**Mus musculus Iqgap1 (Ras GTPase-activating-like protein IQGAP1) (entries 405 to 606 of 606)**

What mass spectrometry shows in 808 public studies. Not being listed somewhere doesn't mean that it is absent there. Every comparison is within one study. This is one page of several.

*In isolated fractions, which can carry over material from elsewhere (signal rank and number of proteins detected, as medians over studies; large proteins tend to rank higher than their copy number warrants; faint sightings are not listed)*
- splenic dendritic cells, intracellular compartment — rank 150 of 1500 (1 study)
- astrocytes, culture medium — rank 250 of 3400 (1 study)
- pancreatic cancer cells, cell surface — rank 100 of 590 (1 study)
- embryonic fibroblasts, chromatin gradient fraction 2 — rank 190 of 1900 (1 study)
- blood plasma, extracellular vesicles — rank 170 of 1500 (1 study)
- tail tendon, soluble fraction — rank 250 of 2600 (1 study)
- kidney, integral membranes — rank 210 of 1700 (1 study)
- iKras PDAC cells, OOPS organic phase — rank 270 of 2600 (1 study)
- tail tendon, high salt/SDS extract — rank 180 of 1100 (1 study)
- MC3T3-E1 cells, matrix vesicles — rank 230 of 1600 (1 study)
- MIN6 cells, culture medium — rank 190 of 1100 (1 study)
- mouse embryonic fibroblasts, extracellular vesicles — rank 110 of 380 (1 study)
- pancreas, extracellular matrix-enriched fraction — rank 210 of 1200 (1 study)
- MC3T3-E1 osteoblasts, extracellular vesicles — rank 160 of 650 (1 study)
- liver, extracellular matrix — rank 340 of 2800 (1 study)
- cultured cancer cell lines, extracellular vesicles — rank 240 of 1400 (1 study)
- embryonic stem cells, cytosol — rank 370 of 3300 (1 study)
- COPI vesicles — rank 150 of 560 (1 study)
- Renca cells, extracellular vesicles — rank 190 of 840 (1 study)
- 3T3-J2 fibroblasts, culture medium — rank 220 of 1100 (1 study)
- RAW264.7 cells, culture medium — rank 180 of 680 (1 study)
- gastrocnemius muscle, soluble fraction — rank 460 of 4300 (1 study)
- small intestinal epithelial cells, cytosol — rank 520 of 4900 (1 study)
- dental epithelium, nucleus — rank 350 of 2000 (1 study)
- dermal fibroblasts, culture medium — rank 270 of 1200 (2 studies, 150 to 390)
- MC38 cells, culture medium — rank 330 of 1800 (1 study)
- iKras PDAC cells, RNA-bound proteins (OOPS interface) — rank 370 of 2200 (1 study)
- kidney, extracted fraction — rank 380 of 2300 (1 study)
- Melan-A cells, extracellular vesicles — rank 230 of 830 (1 study)
- heart, membranes — rank 500 of 3800 (2 studies, 350 to 660)
- fibroblasts, culture medium — rank 360 of 1900 (2 studies, 280 to 440)
- reprogrammed hepatocytes, culture medium — rank 340 of 1700 (1 study)
- mesothelial cells, cytosol — rank 560 of 4200 (1 study)
- Tm1 cells, culture medium — rank 280 of 940 (1 study)
- B16-F10 cells, extracellular vesicles — rank 350 of 1500 (1 study)
- hepatic stellate cells, cytosol — rank 510 of 3100 (1 study)
- cancer-associated fibroblasts, culture medium — rank 540 of 3400 (1 study)
- embryonic stem cells, nuclear extract — rank 540 of 3200 (2 studies, 520 to 570)
- brain endothelial cells, extracellular vesicles — rank 680 of 4900 (1 study)
- GT1-7 cells, light organelle pellet — rank 580 of 3500 (1 study)
- B16-F10 cells, protein aggregates — rank 380 of 1400 (1 study)
- GT1-7 cells, mitochondria — rank 620 of 3400 (1 study)
- intestine, integral membranes — rank 490 of 1900 (1 study)
- B16-F1R2 cells, extracellular vesicles — rank 440 of 1500 (1 study)
- early differentiated embryonic stem cells, chromatin — rank 740 of 4200 (1 study)
- embryonic stem cells, mitotic chromosomes — rank 640 of 3100 (1 study)
- hepatic stellate cells, membranes — rank 780 of 3900 (1 study)
- small intestinal epithelial cells, membranes — rank 1100 of 6400 (1 study)
- embryonic stem cells, nucleus — rank 990 of 5400 (2 studies, 270 to 1700)
- C2C12 cells, nucleus — rank 1100 of 5800 (1 study)
- pluripotent stem cells, chromatin — rank 1100 of 5600 (1 study)
- kidney, nuclear extract — rank 1200 of 7200 (1 study)
- liver, cytoplasm — rank 1200 of 6600 (1 study)
- stem cells, chromatin — rank 1000 of 4300 (1 study)
- heart left ventricle, soluble fraction — rank 1100 of 3800 (1 study)
- liver, post-nuclear supernatant — rank 1100 of 3800 (1 study)
- mesothelial cells, membranes — rank 1500 of 6000 (1 study)
- cerebral cortex, synaptoneurosomes — rank 2000 of 8600 (1 study)

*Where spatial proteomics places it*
- plasma membrane — cortical neurons, primary neurons, E14TG2a cells
- cytoplasm — liver

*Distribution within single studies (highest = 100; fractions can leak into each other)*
- kidney 100, liver 30, brain 23
- thymus 100, spleen 98, lung 48, kidney 1
- tendon 100, muscle-tendon junction 26, skeletal muscle 16
- cultured microglia 100, BV-2 cells 56, microglia 1
- kidney 100, liver 31, brain 26
- lung 100, spleen 68, bone marrow 68, large intestine 47, down to brain 5
- paw skin 100, sciatic nerve 35, dorsal root ganglion 30, dorsal spinal cord 4
- fractions of neural stem cells: cytosol 100, whole 54, nucleus 17
- fractions of 4T1 cells: large extracellular vesicles 100, 2800 g pellet 69, blebbisomes 67, motile vesicles 42, down to small extracellular vesicles 25

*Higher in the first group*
- obese vs lean mice, ultracentrifugation-isolated AdEVs — adipocyte-derived extracellular vesicles from epididymal white adipose tissue of male C57BL/6J mice, isolated by ultracentrifugation — 2.3× (n=4)
- high-fat diet vs normal chow diet — aorta arch of adult male Ldlr-/- mice — 1.6× (n=5)
- angiotensin II infusion vs saline — aorta segments of adult male Apoe-/- mice — 1.9× (n=48)
- angiotensin II infusion vs saline — aorta segments of adult male Ldlr-/- mice — 1.9× (n=48)
- high-fat diet vs regular chow diet, 3 months — aorta of Ldlr-deficient mice — 1.6× (n=4)
- high-fat diet vs regular chow diet, 6 months — aorta of Ldlr-deficient mice — 2.5× (n=4)
- blastocyst vs full-grown oocyte — blastocysts from C57BL/6J female x PWK/PhJ male mice, cultured in vitro from 8-cell embryos vs full-grown oocytes of C57BL/6J female mice — 2.7× (n=2)
- mTOR inhibitor (2 days) vs normal E4.5 — single pre-implantation mouse embryos — 2.1× (n=5)
- mTOR inhibitor (5 days) vs normal E4.5 — single pre-implantation mouse embryos — 2.3× (n=4)
- sorafenib vs DMSO — C2C12 mouse myotubes — 2× (n=3)
- C. rodentium-attached vs non-attached cells, wild-type infection at 6 dpi — EpCAM+ colonic epithelial cells sorted from distal colon of C57BL/6 mice — 1.4× (n=3)
- lysolecithin lesion at 7 dpi vs no injection — corpus callosum of mice — 4.1× (n=4)
- lysolecithin lesion at 14 dpi vs no injection — corpus callosum of mice — 3.5× (n=5)
- Yamanaka factor induction (i4F-NES) vs control — cortex of E15.5 mouse embryos — 1.7× (n=4)
- 2i + LIF medium vs serum + LIF medium — 46C mouse embryonic stem cells — 2.2× (n=2)
- Lsd1 knockout vs wild type — mouse CCE embryonic stem cells — 1.3× (n=4)
- 8 weeks high-fat diet vs 8 weeks regular chow — epididymal visceral white adipose tissue of mice — 4.6× (n=5)
- 4 weeks high-fat diet then 4 weeks chow vs 8 weeks regular chow — epididymal visceral white adipose tissue of mice — 4.4× (n=5)
- Elp3 knockout vs control, both with 50 nM rapamycin — mouse EPP2 pancreatic cancer cells with doxycycline-induced Cas9 — 1.5× (n=5)
- COX10 knockout vs wild type — gastrocnemius muscle of adult male mice — 1.8× (n=3)
- 48 h vs 0 h — mouse embryonic stem cell-derived gastruloids — 1.8× (n=3)
- medium from Atg7 knockout adipocytes vs medium from wild type adipocytes, both on high-fat diet — medium conditioned for 24 h by gonadal white adipose tissue adipocytes from high-fat-diet-fed mice — 1.6× (n=4)
- heterozygous Chchd10 mutant knock-in vs wild type — heart tissue of mice — 1.4× (n=4)
- TGFB1 vs untreated, in wild-type hepatocytes — conditioned medium (secretome) of cultured wild-type mouse hepatocytes — 1.5× (n=4)
- day 4 neutrophils vs day 0 progenitors, control cells — neutrophils differentiated from mouse Hoxb8 cells for 4 days vs mouse Hoxb8 cell-derived progenitors, before differentiation — 4.7× (n=3)
- unilateral ureteral obstruction vs sham operation — kidney of adult mice — 3.1× (n=5)
- high-fat diet, L-NAME and chronic hypoxia vs standard chow diet — left ventricle of adult mice — 1.5× (n=5)
- CDAHFD vs regular chow — liver of mice — 2× (n=6)
- CCl4 vs olive oil control — liver of male C57BL/6 mice — 2.1× (n=3)
- hepatocyte Tsc1 knockout with RagA GTP vs wild type — livers of adult female mice after 24 h fasting — 1.7× (n=4)
- advanced NASH (fibrotic) vs normal — liver of mice — 2.5× (n=8)
- high-fat diet vs regular chow diet, 3 months — liver of Ldlr-deficient mice — 3× (n=6)
- high-fat diet vs regular chow diet, 6 months — liver of Ldlr-deficient mice — 6.1× (n=6)
- liver-specific Lonp1 knockout vs wild type — liver of mice — 1.5× (n=3)
- hepatocyte-specific Atg7 knockout vs control — cytoplasmic fraction of livers from 3-month-old C57BL/6 mice — 4.3×
- hepatocyte Atg7 knockout with p62 S351A vs control — cytoplasmic fraction of livers from 3-month-old C57BL/6 mice — 3.2×
- C26 tumour-bearing cachexia vs PBS control, both vehicle-treated — liver of adult male CD2F1 mice — 1.6× (n=4)
- fast food-mimicking diet vs low-fat diet, both at 22 °C for 16 weeks — liver of adult male mice — 1.9× (n=6)
- fast food-mimicking diet vs low-fat diet, both at 22 °C for 24 weeks — liver of adult male mice — 2.4× (n=6)
- 8F mini-oocytes (day 21) vs in vivo fully grown oocytes — oocyte-like cells (mini-oocytes) induced in culture from mouse embryonic stem cells vs fully grown oocytes collected from ovaries of mice — 1.6× (n=3)
- RNF185 shRNA knockdown vs empty pLKO vector control — mouse prostate cancer MPC3 cells — 1.6× (n=3)
- postnatal day 5 vs day 2 — oocytes isolated from mouse ovaries — 1.8× (n=6)
- 24 h 2D culture of primary hepatocytes vs whole liver — primary hepatocytes isolated from liver of adult male C57BL/6NTac mice and 2D-cultured vs liver of adult male C57BL/6NTac mice — 2.2× (n=8)
- Pkp2 conditional knockout vs control — right ventricle of mice — 1.8× (n=5)
- high-fat diet, L-NAME and chronic hypoxia vs standard chow diet — right ventricle of adult mice — 1.7× (n=4)
- chronic hypoxia vs standard chow diet (normoxia) — right ventricle of adult mice — 1.6× (n=4)
- chronic hypoxia added to high-fat diet and L-NAME vs high-fat diet and L-NAME alone — right ventricle of adult mice — 1.6× (n=5)
- 4 weeks vs 1 week of age — spleen of C57BL/6J mice — 2× (n=10)
- smooth muscle-specific LRP1 knockout vs wild type — superior mesenteric artery of 14-week-old mice — 1.9× (n=4)
- human aromatase overexpression (AROM+) vs wild type — testis of 11-month-old male mice — 2.7× (n=3)
- high-fat diet vs control diet — visceral white adipose tissue of adult male C57BL/6 mice — 1.7× (n=6)
- high-fat diet in low responders vs control diet — visceral white adipose tissue of adult male C57BL/6 mice — 1.6× (n=6)

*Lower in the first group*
- low-quality vs standard-quality feeder layer, medium at 6 h — conditioned medium of lethally irradiated mouse 3T3-J2 fibroblast feeder cells — 2.1× (n=3)
- low-quality vs standard-quality feeder layer, medium at 16 h — conditioned medium of lethally irradiated mouse 3T3-J2 fibroblast feeder cells — 1.9× (n=3)
- LPS + IL-4 stimulation vs naive — primary B cells from mouse lymph nodes, activated in culture — 1.6× (n=3)
- LPS and IL-4 (24 h) vs naive — CD19+ B cells sorted from lymph nodes of adult C57BL/6 mice — 1.5× (n=3)
- TLR9 ligand added vs none, in wild-type B cells stimulated with anti-IgM and anti-CD40 — splenic CD23+ B cells from mice, purified and stimulated in vitro — 1.4× (n=4)
- TLR9 ligand added vs none, in Rock1 knockout B cells stimulated with anti-IgM and anti-CD40 — splenic CD23+ B cells from mice, purified and stimulated in vitro — 1.3× (n=4)
- anti-CD40 + IL-4 (40 h) vs naive — B cells purified from lymph nodes of adult C57BL/6 mice — 2.4× (n=3)
- anti-IgM + anti-CD40 (40 h) vs naive — B cells purified from lymph nodes of adult C57BL/6 mice — 1.9× (n=3)
- anti-IgM + anti-CD40 + IL-4 (40 h) vs naive — B cells purified from lymph nodes of adult C57BL/6 mice — 2.4× (n=3)
- anti-IgM + IL-4 (40 h) vs naive — B cells purified from lymph nodes of adult C57BL/6 mice — 2.4× (n=3)
- FOXO inhibitor vs none, both under mTOR inhibitor for 2 days — single pre-implantation mouse embryos — 1.5× (n=5)
- 5 days after Trypanosoma brucei brucei infection vs before infection, in haptoglobin-knockout mice — blood plasma of haptoglobin-knockout mice — 2.9× (n=4)
- leukemia with heterozygous mutant IL7R vs control pro/pre-B cells — sorted CD45-intermediate B220-intermediate IgM-negative pro- and pre-B cell precursors from bone marrow of mice — 1.6× (n=3)
- leukemia with homozygous mutant IL7R vs control pro/pre-B cells — sorted CD45-intermediate B220-intermediate IgM-negative pro- and pre-B cell precursors from bone marrow of mice — 2.1× (n=3)
- 12 weeks high-fat diet vs chow diet, in wild type — brown adipose tissue of mice — 1.5× (n=4)
- CD3/CD28 activation for 48 h vs non-stimulated, empty vector — primary CD4+ T cells from mice transduced with an empty vector — 1.7× (n=4)
- CD3/CD28 stimulation for 48 h vs not stimulated, Foxk1 knockout — CD8+ T cells from wild-type mice — 1.8× (n=4)
- wild-type C. rodentium-attached cells (6 dpi) vs uninfected — EpCAM+ colonic epithelial cells sorted from distal colon of C57BL/6 mice — 1.3× (n=3)
- CRM12 C. rodentium-attached cells (6 dpi) vs uninfected — EpCAM+ colonic epithelial cells sorted from distal colon of C57BL/6 mice — 1.5× (n=3)
- CYLD-deficient vs wild-type, day 4 of reprogramming — mouse embryonic fibroblasts and early iPSC colonies during reprogramming with Yamanaka factors — 1.6× (n=3)
- serum/LIF steady state vs 2iL ground state — mouse E14Tg2a embryonic stem cells — 1.7× (n=3)
- 2iL to serum/LIF for 3 days vs 2iL — mouse E14Tg2a embryonic stem cells — 1.5× (n=3)
- CHIR99021 only (PD0325901 withdrawn) for 1 day vs 2iL — mouse E14Tg2a embryonic stem cells — 1.6× (n=3)
- CHIR99021 only (PD0325901 withdrawn) for 3 days vs 2iL — mouse E14Tg2a embryonic stem cells — 1.8× (n=3)
- catalytic-mutant LSD1 (A540E/K662A) rescue vs Lsd1 knockout — mouse CCE embryonic stem cells — 1.3× (n=4)
- 120 h vs 0 h — mouse embryonic stem cell-derived gastruloids — 1.9× (n=3)
- Lrrc58 siRNA B vs scramble siRNA — primary hepatocytes isolated from mouse liver, cultured — 1.4× (n=5)
- wild-type Citrobacter rodentium infection vs uninfected — intestinal epithelial cells isolated from the colon of mice — 1.4× (n=2)
- NPLC0393 vs no NPLC0393, both with CCl4 — liver of male C57BL/6 mice — 1.6× (n=3)
- 4 weeks vs 1 week of age — liver of C57BL/6J mice — 1.8× (n=10)
- 24 h activation with anti-CD3/CD28 vs resting, young mice — naive CD4+ T cells purified from spleens of mice — 1.6× (n=3)
- E15.5 vs E14 — neocortex lysate of CD-1 mice — 2× (n=3)
- P0 vs E17 — neocortex lysate of CD-1 mice — 2.2× (n=3)

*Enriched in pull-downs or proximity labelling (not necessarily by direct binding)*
- TurboID-expressing cells vs untransduced cells, both with biotin and PBS — streptavidin pull-downs of biotinylated proteins from BV-2 mouse microglia expressing TurboID alone vs streptavidin pull-downs of biotinylated proteins from untransduced BV-2 mouse microglia — 3.4× (n=3)
- CD6-Strep-tag pull-down vs untagged wild-type control, both stimulated 30 s with anti-CD3 and anti-CD4 — Strep-Tactin pull-downs from long-term expanded primary CD4+ T cells of C57BL/6 mice — 10× (n=11)
- CD5-OST pull-down vs wild-type control pull-down, anti-CD3 and anti-CD4 stimulation for 30 s — Strep-Tactin pull-downs from short-term expanded primary CD4+ T cells of mice — 12× (n=3)
- PI(4,5)P2 beads vs control beads — PIP-bead pull-downs from mouse CD4+ T cells — 6.4× (n=2)
- BirA*-LSD1 pull-down vs BirA*-NLS, retinoic acid for 24 h — streptavidin pull-downs from mouse embryonic stem cells stably expressing BirA* fusion proteins — 2× (n=4)
- anti-TPR IP vs control rabbit serum IP — immunoprecipitates from wild-type E16.5 foetal testes of mice — 2× (n=3)
- GFP-liprin-α1 pull-down vs GFP alone, basal glucose — anti-GFP pull-downs from mouse MIN6 cells expressing GFP-liprin-α1 vs anti-GFP pull-downs from mouse MIN6 cells expressing GFP — quantified only in Liprin basal (n=3)
- Biotin-pd7SK pull-down vs scrambled Biotin-scr control — streptavidin pull-downs with biotinylated RNA oligonucleotides from lysate of mouse NSC-34 cells — 3.2× (n=3)
- FLAG-Egr1-uORF pull-down vs NIF control pull-down, with 1 h cLTP — anti-FLAG pull-downs from cultured mouse primary neurons — 2.5× (n=3)
- poly(A:U) vs poly(U) — nucleic acid affinity pull-downs from lysates of mouse RAW 264.7 macrophages — 3.3× (n=4)

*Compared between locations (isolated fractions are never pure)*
- big EVs vs small EVs — Mus musculus 4T1 cells — 4.3× higher (n=3)
- MoVes vs small EVs — extracellular vesicles from mouse 4T1 breast cancer cells — 1.8× higher (n=3)
- MoVes vs large EVs — extracellular vesicles from mouse 4T1 breast cancer cells — 2.8× lower (n=3)
- abscess interface vs cortex, 10 days post infection — Mus musculus — 16× higher (n=2)
- brain capillary fraction vs whole brain lysate — Mus musculus — 4.4× higher (n=4)
- isolated brain endothelial cells vs full brain tissue — Mus musculus — 31× higher (n=4)
- GFP-positive interneurons vs GFP-negative cells, both from sham mice — Mus musculus — 5.2× lower (n=6)
- GFP-positive interneurons vs GFP-negative cells, both sham — Mus musculus — 1.7× lower (n=6)
- distal vs proximal colon epithelium — Mus musculus — 1.5× higher (n=4)
- dorsal spinal cord vs dorsal root ganglia — Mus musculus — 7.1× lower (n=6)
- BFP-positive vs reporter-negative cells — FACS-sorted cells from mouse embryonic stem cell-derived gastruloids — 1.6× higher (n=3)
- kidney vs brain — Mus musculus — 4.3× higher (n=2)
- kidney vs brain — Mus musculus — 3.8× higher (n=2)
- kidney vs liver, ZT4 — Mus musculus nuclear extract — 2.5× higher (n=3)
- kidney vs liver, ZT7 — Mus musculus nuclear extract — 3× higher (n=3)
- kidney vs liver, ZT10 — Mus musculus nuclear extract — 3.5× higher (n=3)
- abscess vs cortex, 4 days post infection — Mus musculus — 3.2× higher (n=3)
- abscess vs cortex, 10 days post infection — Mus musculus — 15× higher (n=2)
- liver vs brain — Mus musculus — 1.3× higher (n=2)
- lung vs kidney — Mus musculus — 110× higher (n=3)
- lung vs liver — Mus musculus membranes — 260× higher (n=3)
- lung vs liver, ZT7 — Mus musculus nuclear extract — 16× higher (n=3)
- lung vs liver, ZT10 — Mus musculus nuclear extract — 17× higher (n=3)
- mesangial cells vs endothelial cells — Mus musculus — 1.5× higher (n=5)
- nucleus vs whole cell input — mouse neural stem cells — 3.1× lower (n=4)
- nucleus vs cytosol — mouse neural stem cells — 6× lower (n=4)
- sorted mast cells vs total peritoneal exudate cells — Mus musculus — 3× higher (n=6)
- preCFU-E vs preMegE, both wild type — Mus musculus — 1.7× lower (n=3)
- TIS vs parental cell lysate — Mus musculus T-cell blasts — 7.3× higher (n=3)
- exosomes vs parental cell lysate — Mus musculus T-cell blasts — 2.7× higher (n=3)
- TIS vs parental cell lysate — Mus musculus T-cell blasts — 6.5× higher (n=3)
- exosomes vs parental cell lysate — Mus musculus T-cell blasts — 5.7× higher (n=3)
- tendon vs central muscle — soleus muscle of mice, dissected into parts — 6.1× higher (n=4)
- tendon vs muscle-tendon junction — soleus muscle of mice, dissected into parts — 3.4× higher (n=4)

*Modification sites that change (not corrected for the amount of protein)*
- S360 phosphorylation (Q9JKF1): HBSS starvation (1 h) vs fed DMEM, in ULK1-re-expressing cells — ULK1/ULK2 double knockout mouse embryonic fibroblasts — 2.8× higher (n=5)
- T1434 phosphorylation (Q9JKF1): norepinephrine (30 min) vs untreated — isolated pancreatic islets of mice — 1.8× lower (n=3)
- Y1510 phosphotyrosine (Q9JKF1): Fgfr2 lacking exon 18 vs full-length Fgfr2 — mouse NMuMG mammary epithelial cells stably expressing the indicated construct — 6.8× lower (n=3)
- Y831 phosphotyrosine (Q9JKF1): Fgfr2 lacking exon 18 vs full-length Fgfr2 — mouse NMuMG mammary epithelial cells stably expressing the indicated construct — 3.9× lower (n=3)